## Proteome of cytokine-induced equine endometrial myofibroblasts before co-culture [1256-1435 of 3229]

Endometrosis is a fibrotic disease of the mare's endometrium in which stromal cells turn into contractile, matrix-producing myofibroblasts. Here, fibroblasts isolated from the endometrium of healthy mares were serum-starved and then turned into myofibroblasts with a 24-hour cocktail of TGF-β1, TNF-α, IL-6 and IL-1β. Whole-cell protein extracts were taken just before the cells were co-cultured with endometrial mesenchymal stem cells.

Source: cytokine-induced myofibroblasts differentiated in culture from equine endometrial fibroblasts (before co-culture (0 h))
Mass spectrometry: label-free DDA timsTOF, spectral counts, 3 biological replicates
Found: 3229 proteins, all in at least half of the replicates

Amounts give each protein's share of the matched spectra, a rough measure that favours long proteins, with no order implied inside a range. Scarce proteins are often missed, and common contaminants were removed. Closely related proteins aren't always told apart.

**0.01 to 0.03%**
Alanyl-tRNA synthetase domain containing 1 (AARSD1) [A0A9L0RPV6]; Acetyl-CoA acyltransferase 1 (ACAA1) [A0A9L0RN67]; Medium-chain specific acyl-CoA dehydrogenase, mitochondrial (ACADM) [A0A3Q2H5D7]; Low molecular weight phosphotyrosine protein phosphatase (ACP1) [A0A9L0SJ59]; long-chain-fatty-acid--CoA ligase (ACSL4) [A0A5F5PV09]; Actin, alpha skeletal muscle (ACTA1) [F7CZ92]; Disintegrin and metalloproteinase domain-containing protein 10 (ADAM10) [A0A3Q2HA49]; ADAM metallopeptidase with thrombospondin type 1 motif 5 (ADAMTS5) [A0A5F5PZN1]; Aspartylglucosaminidase (AGA) [A0A5F5PLI4]; N-acetylglucosamine-6-phosphate deacetylase (AMDHD2) [A0A9L0S8K8]; AP-2 complex subunit mu (AP2M1) [F7DK60]; Adaptor protein, phosphotyrosine interacting with PH domain and leucine zipper 1 (APPL1) [F6PPE5]; ADP-ribosylation factor GTPase-activating protein 3 (ARFGAP3) [A0A5F5PHQ4]; ADP ribosylation factor interacting protein 1 (ARFIP1) [A0A5F5Q1M9]; ADP-ribosylation factor-like protein 3 (ARL3) [A0A9L0R639]; Armadillo repeat containing X-linked 3 (ARMCX3) [F6TMP3]; Acid ceramidase (ASAH1) [A0A3Q2H3U1]; Ubiquitin-like-conjugating enzyme ATG3 (ATG3) [A0A9L0SAH7]; Sodium/potassium-transporting ATPase subunit beta (ATP1B1) [A0A9L0R2N9]; Calcium-transporting ATPase (ATP2B1) [F6XSG4]; ATP synthase subunit b (ATP5PB) [A0A3Q2ICH2]; V-type proton ATPase subunit E 1 (ATP6V1E1) [A0A5F5PZX8]; V-type proton ATPase subunit H (ATP6V1H) [A0A3Q2IGC7]; Branched-chain-amino-acid aminotransferase (BCAT2) [F7B9V7]; Calcium binding protein 39 (CAB39) [A0A9L0RPD5]; Cell division cycle and apoptosis regulator 1 (CCAR1) [A0A3Q2HV00]; Cell division cycle 5 like (CDC5L) [A0A9L0T9L4].
Centrosomal protein 170 (CEP170) [A0A3Q2HAX7]; Coiled-coil-helix-coiled-coil-helix domain containing 3 (CHCHD3) [A0A3Q2HGL1]; CDGSH iron-sulfur domain-containing protein 2 (CISD2) [A0A9L0TJ72]; Bis(monoacylglycero)phosphate synthase CLN5 (CLN5) [A0A9L0R4T8]; ATP-dependent Clp protease proteolytic subunit (CLPP) [F6UF15]; Clathrin light chain (CLTB) [A0A3Q2IID0]; Collagen type XVIII alpha 1 chain (COL18A1) [A0A3Q2IKM8]; COMM domain-containing protein 3 (COMMD3) [F6R682]; COMM domain containing 9 (COMMD9) [F7BUZ5]; Coatomer subunit zeta (COPZ1) [A0A5F5PRC8]; Carnitine palmitoyltransferase 1A (CPT1A) [A0A3Q2H4S1]; Carboxypeptidase vitellogenic like (CPVL) [F6R5V4]; Crystallin zeta (CRYZ) [A0A5F5PLS8]; C-terminal binding protein 1 (CTBP1) [A0A3Q2GT75]; Cathepsin S (CTSS) [A0A3Q2HN08]; cathepsin X (CTSZ) [A0A3Q2GZB6]; CTTNBP2 N-terminal like (CTTNBP2NL) [A0A9L0R0W9]; CutA divalent cation tolerance homolog (CUTA) [F6TVZ7]; Cytochrome c1 (CYC1) [A0A9L0R7C9]; Cytochrome P450 family 20 subfamily A member 1 (CYP20A1) [A0A3Q2IF14]; D-dopachrome decarboxylase (DDT) [F6VPI8]; Trans-1,2-dihydrobenzene-1,2-diol dehydrogenase (DHDH) [A0A5F5PQ51]; Dihydrofolate reductase (DHFR) [A0A9L0SH18]; Dehydrogenase/reductase 9 (DHRS9) [F7CEE6]; DnaJ heat shock protein family (Hsp40) member B4 (DNAJB4) [F6PM07]; Dedicator of cytokinesis 7 (DOCK7) [A0A5F5PE70]; Elongation factor 1-alpha 1 (EEF1A1) [A2Q0Z0].
Ephrin-B1 (EFNB1) [A0A9L0TH90]; Eukaryotic translation initiation factor 4E (EIF4E) [F6VU34]; Eukaryotic translation initiation factor 4 gamma 3 (EIF4G3) [A0A3Q2HD95]; ER membrane protein complex subunit 2 (EMC2) [A0A3Q2I2Z3]; Endonuclease domain containing 1 (ENDOD1) [F6RVV9]; Eukaryotic peptide chain release factor subunit 1 (ETF1) [F6PU05]; Exocyst complex component 7 (EXOC7) [A0A3Q2HLV7]; Junctional adhesion molecule A (F11R) [F7B6C3]; Fumarylacetoacetase (FAH) [A0A9L0SUH4]; Fumarylacetoacetate hydrolase domain containing 2A (FAHD2A) [A0A5F5PJB5]; FYVE, RhoGEF and PH domain containing 5 (FGD5) [A0A9L0QZP5]; Follistatin-related protein 1 (FSTL1) [A0A5F5PT31]; galactokinase (GALK1) [F7DHW2]; mannose-1-phosphate guanylyltransferase (GMPPB) [F6VTV5]; Glyoxylate and hydroxypyruvate reductase (GRHPR) [F6YQH0]; Ral transcription factor IIi (GTF2I) [A0A9L0RX06]; H1.5 linker histone, cluster member (H1-5) [A0A3Q2HUK6]; Heme-binding protein 1 (HEBP1) [A0A9L0RVR8]; Hexokinase-2 (HK2) [A2PYL6]; High mobility group protein HMG-I/HMG-Y (HMGA1) [A0A9L0SJM5]; High mobility group box 3 (HMGB3) [A0A3Q2GSH4]; Heme oxygenase 1 (HMOX1) [A0A9L0R3K7]; Gamma-interferon-inducible lysosomal thiol reductase (IFI30) [F7BN14]; ER lumen protein-retaining receptor (KDELR2) [A0A3Q2GZF7]; Laminin subunit alpha 5 (LAMA5) [F7BXV9]; Lysosomal associated membrane protein 1 (LAMP1) [A0A3Q2GV00]; Ragulator complex protein LAMTOR1 (LAMTOR1) [A0A3Q2GWU2].
Lectin, mannose binding 2 (LMAN2) [F6Q8G7]; PrdX deacylase domain-containing protein 1 (LOC100052533) [F6VJ01]; Alpha-2-macroglobulin (LOC100061656) [F6QAD8]; Muscleblind like splicing regulator 1 (MBNL1) [A0A3Q2HK12]; Malignant T-cell-amplified sequence (MCTS1) [A0A9L0S2K9]; LRP chaperone MESD (MESD) [F7DAK8]; F-actin monooxygenase (MICAL2) [A0A3Q2I3I2]; Matrix metalloproteinase-9 (MMP9) [A0A3Q2I1G5]; Sulfurtransferase (MPST) [A0A3Q2HSL2]; methenyltetrahydrofolate cyclohydrolase (MTHFD2) [A0A9L0SS14]; N-terminal amino-acid N(alpha)-acetyltransferase NatA (NAA10) [A0A5F5Q226]; Gamma-soluble NSF attachment protein (NAPG) [A0A9L0R669]; ATP-dependent (S)-NAD(P)H-hydrate dehydratase (NAXD) [A0A9L0SDY0]; Neutral cholesterol ester hydrolase 1 (NCEH1) [A0A9L0R020]; Nuclear receptor coactivator 5 (NCOA5) [F6TDW3]; NADH dehydrogenase [ubiquinone] 1 beta subcomplex subunit 10 (NDUFB10) [F6W720]; NADH dehydrogenase [ubiquinone] 1 beta subcomplex subunit 9 (NDUFB9) [F7CIH7]; Glycylpeptide N-tetradecanoyltransferase (NMT1) [A0A9L0RAA8]; Nucleolar protein 56 (NOP56) [F6Q8M6]; tRNA (cytosine(34)-C(5))-methyltransferase (NSUN2) [A0A5F5Q3K9]; Nuclear FMR1 interacting protein 2 (NUFIP2) [F6PW29]; Nucleoporin 43 (NUP43) [A0A9L0T6E3]; OCIA domain containing 2 (OCIAD2) [F6S308]; 2-oxoglutarate dehydrogenase complex component E1 (OGDH) [A0A9L0RI99]; Serine/threonine-protein kinase OSR1 (OXSR1) [A0A9L0RLV2]; 1-alkyl-2-acetylglycerophosphocholine esterase (PAFAH1B2) [A0A5F5PIP5]; PDGFA associated protein 1 (PDAP1) [A0A5F5PYU9].
Programmed cell death 5 (PDCD5) [F7BLG9]; Platelet-derived growth factor receptor alpha (PDGFRA) [A0A9L0RET5]; Pyridoxal dependent decarboxylase domain containing 1 (PDXDC1) [A0A3Q2HK96]; Phosphoglycerate mutase (PGAM1) [F7DQS6]; Progesterone receptor membrane component 2 (PGRMC2) [A0A3Q2I364]; D-3-phosphoglycerate dehydrogenase (PHGDH) [F7A9G6]; t-plasminogen activator (PLAT) [A0A3Q2IDK5]; Pinin (PNN) [A0A3Q2I003]; Protein O-glucosyltransferase 1 (POGLUT1) [A0A9L0SZ04]; Protein phosphatase, Mg2+/Mn2+ dependent 1F (PPM1F) [F6XCC6]; Protein phosphatase 2 scaffold subunit Abeta (PPP2R1B) [A0A3Q2H110]; Serine/threonine-protein phosphatase 2A 55 kDa regulatory subunit B (PPP2R2A) [A0A9L0SGL1]; Serine/threonine-protein phosphatase 2A 56 kDa regulatory subunit (PPP2R5E) [A0A9L0S603]; Thioredoxin-dependent peroxide reductase, mitochondrial (PRDX3) [A0A9L0T7K0]; Protein kinase cAMP-dependent type II regulatory subunit beta (PRKAR2B) [A0A9L0TB81]; Pre-mRNA-processing factor 19 (PRPF19) [F7CE01]; Proline rich coiled-coil 1 (PRRC1) [A0A9L0SC92]; Proteasome subunit beta (PSMB7) [A0A9L0T9T5]; 26S proteasome non-ATPase regulatory subunit 9 (PSMD9) [A0A9L0S9H3]; Tyrosine-protein phosphatase non-receptor type (PTPN11) [A0A9L0RQ16]; KH domain-containing RNA-binding protein QKI (QKI) [Q5W9D6]; Ras-related protein Rab-10 (RAB10) [A0A3Q2H5J5]; RAB6A, member RAS onco family (RAB6A) [F6UPZ6]; E3 ubiquitin-protein ligase RNF114 (RNF114) [F7DIZ6]; Rho-associated protein kinase 2 (ROCK2) [A0A3Q2I745]; Large ribosomal subunit protein uL14 (RPL23) [A0A3Q2LDJ2]; Large ribosomal subunit protein eL24 (RPL24) [F6Y6W2].
60S ribosomal protein L36 (RPL36) [A0A3Q2LT36]; Small ribosomal subunit protein uS10 (RPS20) [F6RX11]; Ras-related GTP-binding protein (RRAGA) [A0A3Q2H8X1]; Ras-related GTP-binding protein (RRAGC) [F7E1I4]; RNA 3'-terminal phosphate cyclase (RTCA) [A0A9L0SKJ4]; S100 calcium binding protein A13 (S100A13) [A0A9L0T3A4]; Small COPII coat GTPase SAR1A (SAR1A) [F7BD89]; Spliceosome associated factor 1, recruiter of U4/U6.U5 tri-snRNP (SART1) [A0A9L0SXQ6]; Spliceosome associated factor 3, U4/U6 recycling protein (SART3) [A0A5F5PSU0]; Ribosome maturation protein SBDS (SBDS) [F6VQ59]; Secretory carrier-associated membrane protein (SCAMP1) [A0A5F5PLT8]; Protein transport protein SEC23 (SEC23B) [A0A3Q2H5Q5]; S-phase kinase-associated protein 1 (SKP1) [A0A9L0QZH7]; Amino acid transporter (SLC1A5) [F7AIP7]; Anion exchange protein (SLC4A7) [A0A3Q2GTJ1]; Spermine synthase (SMS) [A0A9L0R8D9]; Small nuclear ribonucleoprotein E (SNRPE) [A0A3Q2I5S5]; SNW domain-containing protein 1 (SNW1) [A0A3Q2HE76]; Sorting nexin (SNX18) [A0A9L0RFA6]; Sorbin and SH3 domain containing 3 (SORBS3) [F6SP93]; Signal peptidase complex subunit 2 (SPCS2) [A0A5F5PSQ2]; Serine and arginine rich splicing factor 10 (SRSF10) [A0A5F5PYE2]; Serine and arginine rich splicing factor 9 (SRSF9) [A0A9L0T0D3]; Single-stranded DNA-binding protein (SSBP1) [F6RJN1]; Starch binding domain 1 (STBD1) [A0A3Q2H6E2]; Stomatin like 2 (STOML2) [F6R2L2]; FACT complex subunit (SUPT16H) [A0A9L0SIA7].
Tax1-binding protein 3 (TAX1BP3) [F6WIC5]; Transcription elongation regulator 1 (TCERG1) [A0A3Q2L4S0]; Tissue factor pathway inhibitor (TFPI) [A0A3Q2GXB3]; TIA1 cytotoxic granule associated RNA binding protein (TIA1) [A0A5F5PXR7]; Mitochondrial import inner membrane translocase subunit TIM44 (TIMM44) [A0A3Q2I0E5]; Transmembrane p24 trafficking protein 7 (TMED7) [A0A3Q2IJW7]; Transmembrane protein 97 (TMEM97) [A0A9L0RZI0]; Transformer 2 beta homolog (TRA2B) [A0A5F5PZS9]; NEDD8-activating enzyme E1 catalytic subunit (UBA3) [A0A3Q2I7X7]; Ubiquitin associated protein 2 (UBAP2) [A0A9L0RI56]; Ubiquitin conjugating enzyme E2 M (UBE2M) [F7AGI4]; Ubiquitin-conjugating enzyme E2 variant 1 (UBE2V1) [A0A9L0RDV0]; Vasorin (VASN) [F6WNQ7]; Vesicle trafficking 1 (VTA1) [A0A5F5PUL3]; WD repeat-containing protein 44 (WDR44) [A0A9L0RGA7]; Wnt ligand secretion mediator (WLS) [A0A3Q2HI43]; Exportin 7 (XPO7) [A0A3Q2HA34]; Zinc finger AN1-type containing 5 (ZFAND5) [F6YNG3].